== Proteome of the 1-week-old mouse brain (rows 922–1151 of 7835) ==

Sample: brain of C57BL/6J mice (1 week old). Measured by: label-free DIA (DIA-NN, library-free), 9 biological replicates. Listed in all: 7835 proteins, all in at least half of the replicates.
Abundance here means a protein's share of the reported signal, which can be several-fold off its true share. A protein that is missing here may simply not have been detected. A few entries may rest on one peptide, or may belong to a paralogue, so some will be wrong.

  Cdipt CDP-diacylglycerol--inositol 3-phosphatidyltransferase [Q8VDP6] | 0.016%
  Ptprs Receptor-type tyrosine-protein phosphatase S [B0V2N1] | 0.016%
  Trim56 E3 ubiquitin-protein ligase TRIM56 [Q80VI1] | 0.016%
  Celf1 CUGBP Elav-like family member 1 [P28659] | 0.016%
  Psmd7 26S proteasome non-ATPase regulatory subunit 7 [P26516] | 0.016%
  Suclg1 Succinate--CoA ligase [ADP/GDP-forming] subunit alpha, mitochondrial [Q9WUM5] | 0.016%
  Lxn Latexin [P70202] | 0.016%
  Hprt1 Hypoxanthine-guanine phosphoribosyltransferase [P00493] | 0.016%
  Psmd3 26S proteasome non-ATPase regulatory subunit 3 [P14685] | 0.016%
  Strap Serine-threonine kinase receptor-associated protein [Q9Z1Z2] | 0.016%
  Lrp1 Prolow-density lipoprotein receptor-related protein 1 [Q91ZX7] | 0.016%
  Atp6v1f V-type proton ATPase subunit F [Q9D1K2] | 0.016%
  Necap1 Adaptin ear-binding coat-associated protein 1 [Q9CR95] | 0.016%
  Paics Bifunctional phosphoribosylaminoimidazole carboxylase/phosphoribosylaminoimidazole succinocarboxamide synthetase [Q9DCL9] | 0.016%
  Fkbp4 Peptidyl-prolyl cis-trans isomerase FKBP4 [P30416] | 0.016%
  Csnk2a1 Casein kinase II subunit alpha [Q60737] | 0.016%
  Dctn1 Dynactin subunit 1 [O08788] | 0.016%
  Etf1 Eukaryotic peptide chain release factor subunit 1 [Q8BWY3] | 0.016%
  Fam193b Protein FAM193B [Q3U2K0] | 0.016%
  Tra2b Transformer-2 protein homolog beta [P62996] | 0.016%
  Sap18 Histone deacetylase complex subunit SAP18 [O55128] | 0.016%
  Copb2 Coatomer subunit beta' [O55029] | 0.015%
  Sri Sorcin [Q6P069] | 0.015%
  Hspa12a Heat shock 70 kDa protein 12A [Q8K0U4] | 0.015%
  Myom1 Myomesin-1 [Q62234] | 0.015%
  Hsd17b10 3-hydroxyacyl-CoA dehydrogenase type-2 [O08756] | 0.015%
  Actn1 Alpha-actinin-1 [Q7TPR4] | 0.015%
  Isoc1 Isochorismatase domain-containing protein 1 [Q91V64] | 0.015%
  Zc2hc1a Zinc finger C2HC domain-containing protein 1A [Q8BJH1] | 0.015%
  Gpd2 Glycerol-3-phosphate dehydrogenase, mitochondrial [Q64521] | 0.015%
  Nova2 RNA-binding protein Nova-2 [A0A1W2P872] | 0.015%
  Gdpd1 Lysophospholipase D GDPD1 [Q9CRY7] | 0.015%
  Tfg TFG protein [Q9Z1A1] | 0.015%
  Hsd17b4 Peroxisomal multifunctional enzyme type 2 [P51660] | 0.015%
  Ogdhl Oxoglutarate dehydrogenase (succinyl-transferring) [E9Q7L0] | 0.015%
  Wars1 Tryptophan--tRNA ligase, cytoplasmic [P32921] | 0.015%
  Ndufa7 NADH dehydrogenase [ubiquinone] 1 alpha subcomplex subunit 7 [Q9Z1P6] | 0.015%
  Ndufb9 NADH dehydrogenase [ubiquinone] 1 beta subcomplex subunit 9 [Q9CQJ8] | 0.015%
  Snrpa U1 small nuclear ribonucleoprotein A [Q62189] | 0.015%
  U2af2 Splicing factor U2AF 65 kDa subunit [P26369] | 0.015%
  Tagln2 Transgelin-2 [Q9WVA4] | 0.015%
  Hip1r Huntingtin-interacting protein 1-related protein [Q9JKY5] | 0.015%
  Gstm2 Glutathione S-transferase Mu 2 [P15626] | 0.015%
  Eif3c Eukaryotic translation initiation factor 3 subunit C [Q8R1B4] | 0.015%
  Pfdn1 Prefoldin subunit 1 [Q9CWM4] | 0.015%
  Ubxn2b UBX domain-containing protein 2B [Q0KL01] | 0.015%
  G3bp1 Ras GTPase-activating protein-binding protein 1 [P97855] | 0.015%
  Oga Protein O-GlcNAcase [Q9EQQ9] | 0.015%
  Sccpdh Saccharopine dehydrogenase-like oxidoreductase [Q8R127] | 0.015%
  Eif3b Eukaryotic translation initiation factor 3 subunit B [Q8JZQ9] | 0.015%
  Snrpd1 Small nuclear ribonucleoprotein Sm D1 [P62315] | 0.015%
  Rab5c Ras-related protein Rab-5C [P35278] | 0.015%
  Glod4 Glyoxalase domain-containing protein 4 [Q9CPV4] | 0.015%
  Dazap1 DAZ-associated protein 1 [Q9JII5] | 0.015%
  Psmd11 26S proteasome non-ATPase regulatory subunit 11 [Q8BG32] | 0.015%
  Elavl2 ELAV-like protein 2 [Q60899] | 0.015%
  Mob4 MOB-like protein phocein [Q6PEB6] | 0.015%
  Ppp2r2a Serine/threonine-protein phosphatase 2A 55 kDa regulatory subunit B alpha isoform [Q6P1F6] | 0.015%
  Cdk16 Cyclin-dependent kinase 16 [Q04735] | 0.015%
  Psmc6 26S proteasome regulatory subunit 10B [P62334] | 0.015%
  Cyp51a1 Lanosterol 14-alpha demethylase [Q8K0C4] | 0.015%
  Rbmxl1 RNA binding motif protein, X-linked-like-1 [Q91VM5] | 0.015%
  Dnpep Aspartyl aminopeptidase [Q9Z2W0] | 0.015%
  Dnaja1 DnaJ homolog subfamily A member 1 [P63037] | 0.015%
  Tmed10 Transmembrane emp24 domain-containing protein 10 [Q9D1D4] | 0.015%
  Arhgef7 Rho guanine nucleotide exchange factor 7 [Q9ES28] | 0.015%
  Ndufa3 NADH dehydrogenase [ubiquinone] 1 alpha subcomplex subunit 3 [Q9CQ91] | 0.015%
  Cdv3 Protein CDV3 [Q4VAA2] | 0.015%
  Xpo1 Exportin-1 [Q6P5F9] | 0.015%
  Pak1 Serine/threonine-protein kinase PAK 1 [O88643] | 0.015%
  Ap1g1 AP-1 complex subunit gamma-1 [P22892] | 0.015%
  Gnas Guanine nucleotide-binding protein G(s) subunit alpha isoforms XLas [Q6R0H7] | 0.015%
  Snu13 NHP2-like protein 1 [Q9D0T1] | 0.015%
  Ndufa12 NADH dehydrogenase [ubiquinone] 1 alpha subcomplex subunit 12 [Q7TMF3] | 0.015%
  Nedd4 E3 ubiquitin-protein ligase NEDD4 [P46935] | 0.014%
  Fxyd7 FXYD domain-containing ion transport regulator 7 [P59648] | 0.014%
  Atp9a Probable phospholipid-transporting ATPase IIA [O70228] | 0.014%
  Ndufs6 NADH dehydrogenase [ubiquinone] iron-sulfur protein 6, mitochondrial [P52503] | 0.014%
  Ube3a Ubiquitin-protein ligase E3A [O08759] | 0.014%
  Pc Pyruvate carboxylase, mitochondrial [Q05920] | 0.014%
  Mcts1 Malignant T-cell-amplified sequence 1 [Q9DB27] | 0.014%
  Sec22b Vesicle-trafficking protein SEC22b [O08547] | 0.014%
  Nudt21 Cleavage and polyadenylation specificity factor subunit 5 [Q9CQF3] | 0.014%
  Hyou1 Hypoxia up-regulated protein 1 [Q9JKR6] | 0.014%
  Ssr1 Translocon-associated protein subunit alpha [Q9CY50] | 0.014%
  Alg2 Alpha-1,3/1,6-mannosyltransferase ALG2 [Q9DBE8] | 0.014%
  Hdgf Hepatoma-derived growth factor [P51859] | 0.014%
  Eif2s2 Eukaryotic translation initiation factor 2 subunit 2 [Q99L45] | 0.014%
  Hnrnph2 Heterogeneous nuclear ribonucleoprotein H2 [P70333] | 0.014%
  Or9g19 Olfactory receptor 9G19 [Q7TR96] | 0.014%
  Ndufv3 NADH dehydrogenase [ubiquinone] flavoprotein 3, mitochondrial [Q8BK30] | 0.014%
  Rala Ras-related protein Ral-A [P63321] | 0.014%
  Echs1 Enoyl-CoA hydratase, mitochondrial [Q8BH95] | 0.014%
  Atic Bifunctional purine biosynthesis protein ATIC [Q9CWJ9] | 0.014%
  Hacd3 Very-long-chain (3R)-3-hydroxyacyl-CoA dehydratase 3 [Q8K2C9] | 0.014%
  Mgst3 Glutathione S-transferase 3, mitochondrial [Q9CPU4] | 0.014%
  Map4k4 Mitogen-activated protein kinase kinase kinase kinase 4 [P97820] | 0.014%
  Gnai3 Guanine nucleotide-binding protein G(i) subunit alpha-3 [Q9DC51] | 0.014%
  Eif4e Eukaryotic translation initiation factor 4E [P63073] | 0.014%
  Cyria CYFIP-related Rac1 interactor A [Q8BHZ0] | 0.014%
  Stx1a Syntaxin-1A [O35526] | 0.014%
  Eif3e Eukaryotic translation initiation factor 3 subunit E [P60229] | 0.014%
  Vat1l Synaptic vesicle membrane protein VAT-1 homolog-like [Q80TB8] | 0.014%
  Gatd3 Glutamine amidotransferase-like class 1 domain-containing protein 3, mitochondrial [Q9D172] | 0.014%
  Rdh5 Retinol dehydrogenase 5 [O55240] | 0.014%
  Ppp2r5d Serine/threonine-protein phosphatase 2A 56 kDa regulatory subunit [Q7TNL5] | 0.014%
  Abracl Costars family protein ABRACL [Q4KML4] | 0.014%
  Mat2a S-adenosylmethionine synthase isoform type-2 [Q3THS6] | 0.014%
  Cat Catalase [P24270] | 0.014%
  Ap1b1 AP-1 complex subunit beta-1 [O35643] | 0.014%
  Sf3a1 Splicing factor 3A subunit 1 [Q8K4Z5] | 0.014%
  Sf3b3 Splicing factor 3B subunit 3 [Q921M3] | 0.014%
  Agk Acylglycerol kinase, mitochondrial [Q9ESW4] | 0.014%
  Ptgds Prostaglandin-H2 D-isomerase [O09114] | 0.014%
  Tubg1 Tubulin gamma-1 chain [P83887] | 0.014%
  Bax Apoptosis regulator BAX [Q07813] | 0.014%
  Kif5b Kinesin-1 heavy chain [Q61768] | 0.014%
  Sdhd Succinate dehydrogenase [ubiquinone] cytochrome b small subunit, mitochondrial [Q9CXV1] | 0.014%
  Acp1 Low molecular weight phosphotyrosine protein phosphatase [Q9D358] | 0.014%
  Prkcsh Glucosidase 2 subunit beta [O08795] | 0.014%
  Eprs1 Bifunctional glutamate/proline--tRNA ligase [Q8CGC7] | 0.014%
  Timm9 Mitochondrial import inner membrane translocase subunit Tim9 [Q9WV98] | 0.014%
  Gls Glutaminase kidney isoform, mitochondrial [D3Z7P3] | 0.014%
  Pdxp Chronophin [P60487] | 0.014%
  Nebl Nebulette [Q0II04] | 0.014%, seen in 8 of 9
  Nasp Nuclear autoantigenic sperm protein [Q99MD9] | 0.014%
  Dhx15 ATP-dependent RNA helicase DHX15 [O35286] | 0.014%
  Prkar1a cAMP-dependent protein kinase type I-alpha regulatory subunit [Q9DBC7] | 0.014%
  Apex1 DNA repair nuclease/redox regulator APEX1 [P28352] | 0.014%
  Vta1 Vacuolar protein sorting-associated protein VTA1 homolog [Q9CR26] | 0.014%
  Usp14 Ubiquitin carboxyl-terminal hydrolase 14 [Q9JMA1] | 0.014%
  Pfdn6 Prefoldin subunit 6 [Q03958] | 0.014%
  Samm50 Sorting and assembly machinery component 50 homolog [Q8BGH2] | 0.014%
  Tm9sf3 Transmembrane 9 superfamily member 3 [Q9ET30] | 0.014%
  Ahi1 Jouberin [Q8K3E5] | 0.014%
  Coro1b Coronin-1B [Q9WUM3] | 0.014%
  Sec31a Protein transport protein Sec31A [Q3UPL0] | 0.014%
  Elavl4 ELAV-like protein 4 [Q61701] | 0.014%
  Cadm2 Cell adhesion molecule 2 [Q8BLQ9] | 0.014%
  Sec23a Protein transport protein Sec23A [Q01405] | 0.013%
  Kdm1a Lysine-specific histone demethylase 1A [Q6ZQ88] | 0.013%
  Hdlbp Vigilin [Q8VDJ3] | 0.013%
  Etfa Electron transfer flavoprotein subunit alpha, mitochondrial [Q99LC5] | 0.013%
  App Amyloid-beta precursor protein [P12023] | 0.013%
  Arhgap1 Rho GTPase-activating protein 1 [Q5FWK3] | 0.013%
  Ndufa8 NADH dehydrogenase [ubiquinone] 1 alpha subcomplex subunit 8 [Q9DCJ5] | 0.013%
  Rab3d Ras-related protein Rab-3D [P35276] | 0.013%
  Rbx1 E3 ubiquitin-protein ligase RBX1 [P62878] | 0.013%
  Dbnl Drebrin-like protein [Q62418] | 0.013%
  Atp6v1g2 V-type proton ATPase subunit G 2 [Q9WTT4] | 0.013%
  Ipo5 Importin-5 [Q8BKC5] | 0.013%
  Snap47 Synaptosomal-associated protein 47 [Q8R570] | 0.013%
  Paip1 Polyadenylate-binding protein-interacting protein 1 [Q8VE62] | 0.013%
  Chid1 Chitinase domain-containing protein 1 [Q922Q9] | 0.013%
  Rnps1 RNA-binding protein with serine-rich domain 1 [Q99M28] | 0.013%
  Prune1 Exopolyphosphatase PRUNE1 [Q8BIW1] | 0.013%
  Cab39 Calcium-binding protein 39 [Q06138] | 0.013%
  Api5 Apoptosis inhibitor 5 [O35841] | 0.013%
  Thop1 Thimet oligopeptidase [Q8C1A5] | 0.013%
  Ctbp1 C-terminal-binding protein 1 [O88712] | 0.013%
  Synj1 Synaptojanin-1 [Q8CHC4] | 0.013%
  Plxna1 Plexin-A1 [P70206] | 0.013%
  Smap1 Stromal membrane-associated protein 1 [Q91VZ6] | 0.013%
  Farsb Phenylalanine--tRNA ligase beta subunit [Q9WUA2] | 0.013%
  Ogfr Opioid growth factor receptor [Q99PG2] | 0.013%
  RTRAF RNA transcription, translation and transport factor protein [Q9CQE8] | 0.013%
  Nans N-acetylneuraminate-9-phosphate synthase [Q99J77] | 0.013%
  Cad Multifunctional protein CAD [B2RQC6] | 0.013%
  Farsa Phenylalanine--tRNA ligase alpha subunit [Q8C0C7] | 0.013%
  Gnb4 Guanine nucleotide-binding protein subunit beta-4 [P29387] | 0.013%
  Sec61b Protein transport protein Sec61 subunit beta [Q9CQS8] | 0.013%
  Coa7 Cytochrome c oxidase assembly factor 7 [Q921H9] | 0.013%
  U2surp U2 snRNP-associated SURP motif-containing protein [Q6NV83] | 0.013%
  Gpx4 Phospholipid hydroperoxide glutathione peroxidase GPX4 [O70325] | 0.013%
  Pura Transcriptional activator protein Pur-alpha [P42669] | 0.013%
  Pip4k2b Phosphatidylinositol 5-phosphate 4-kinase type-2 beta [Q80XI4] | 0.013%
  Sf3b2 Splicing factor 3B subunit 2 [Q3UJB0] | 0.013%
  Nrxn1 Neurexin-1 [Q9CS84] | 0.013%
  Chchd2 Coiled-coil-helix-coiled-coil-helix domain-containing protein 2 [Q9D1L0] | 0.013%
  Ckap4 Cytoskeleton-associated protein 4 [Q8BMK4] | 0.013%
  Afp Alpha-fetoprotein [P02772] | 0.013%
  Ddb1 DNA damage-binding protein 1 [Q3U1J4] | 0.013%
  Cadm1 Cell adhesion molecule 1 [Q8R5M8] | 0.013%
  Phpt1 14 kDa phosphohistidine phosphatase [Q9DAK9] | 0.013%
  Rab1b Ras-related protein Rab-1B [Q9D1G1] | 0.013%
  Gspt1 Eukaryotic peptide chain release factor GTP-binding subunit ERF3A [Q8R050] | 0.013%
  Arcn1 Coatomer subunit delta [Q5XJY5] | 0.013%
  Adss2 Adenylosuccinate synthetase isozyme 2 [P46664] | 0.013%
  U2af1 Splicing factor U2AF 35 kDa subunit [Q9D883] | 0.013%
  Pycr2 Pyrroline-5-carboxylate reductase 2 [Q922Q4] | 0.013%
  Txndc17 Thioredoxin domain-containing protein 17 [Q9CQM5] | 0.013%
  Khdrbs3 KH domain-containing, RNA-binding, signal transduction-associated protein 3 [Q9R226] | 0.013%
  Ppp1r7 Protein phosphatase 1 regulatory subunit 7 [Q3UM45] | 0.013%
  Gps1 COP9 signalosome complex subunit 1 [Q99LD4] | 0.013%
  Fxyd6 FXYD domain-containing ion transport regulator 6 [Q9D164] | 0.013%
  Nlgn3 Neuroligin-3 [Q8BYM5] | 0.013%
  Aldh6a1 Methylmalonate-semialdehyde/malonate-semialdehyde dehydrogenase [acylating], mitochondrial [Q9EQ20] | 0.013%
  Klc2 Kinesin light chain 2 [O88448] | 0.013%
  Psmd4 26S proteasome non-ATPase regulatory subunit 4 [O35226] | 0.013%
  Ncam2 Neural cell adhesion molecule 2 [O35136] | 0.013%
  Sae1 SUMO-activating enzyme subunit 1 [Q9R1T2] | 0.013%
  Fbll1 RNA 2'-O-methyltransferase FBLL1 [Q80WS3] | 0.013%
  Clasp2 CLIP-associating protein 2 [Q8BRT1] | 0.013%
  Bub3 Mitotic checkpoint protein BUB3 [Q9WVA3] | 0.013%
  Cacna2d1 Voltage-dependent calcium channel subunit alpha-2/delta-1 [O08532] | 0.013%
  Gart Trifunctional purine biosynthetic protein adenosine-3 [Q64737] | 0.013%
  Hip1 Huntingtin-interacting protein 1 [Q8VD75] | 0.013%
  Ndufs4 NADH dehydrogenase [ubiquinone] iron-sulfur protein 4, mitochondrial [Q9CXZ1] | 0.013%
  Ubfd1 Ubiquitin domain-containing protein UBFD1 [Q78JW9] | 0.013%
  Akt1 RAC-alpha serine/threonine-protein kinase [P31750] | 0.013%
  Txndc12 Thioredoxin domain-containing protein 12 [Q9CQU0] | 0.013%
  Srsf5 Serine/arginine-rich splicing factor 5 [O35326] | 0.013%
  Sms Spermine synthase [P97355] | 0.013%
  Pgp Glycerol-3-phosphate phosphatase [Q8CHP8] | 0.013%
  Rbm14 RNA-binding protein 14 [Q8C2Q3] | 0.013%
  Ndufb4 NADH dehydrogenase [ubiquinone] 1 beta subcomplex subunit 4 [Q9CQC7] | 0.013%
  Prkra Interferon-inducible double-stranded RNA-dependent protein kinase activator A [Q9WTX2] | 0.013%
  Kif5c Kinesin heavy chain isoform 5C [P28738] | 0.013%
  Abcb6 ATP-binding cassette sub-family B member 6 [Q9DC29] | 0.013%
  Hadhb Trifunctional enzyme subunit beta, mitochondrial [Q99JY0] | 0.013%
  Idh2 Isocitrate dehydrogenase [NADP], mitochondrial [P54071] | 0.013%
  Pdia4 Protein disulfide-isomerase A4 [P08003] | 0.013%
  Fbl rRNA 2'-O-methyltransferase fibrillarin [P35550] | 0.013%
  Myof Myoferlin [Q69ZN7] | 0.013%
  Tpp2 Tripeptidyl-peptidase 2 [Q64514] | 0.013%
  Uso1 General vesicular transport factor p115 [Q9Z1Z0] | 0.012%
  Ptprz1 Receptor-type tyrosine-protein phosphatase zeta [B9EKR1] | 0.012%
  Ap3d1 AP-3 complex subunit delta-1 [O54774] | 0.012%
  Gm884 Predicted gene 884 [A2A9H6] | 0.012%
  Ppp1r9b Neurabin-2 [Q6R891] | 0.012%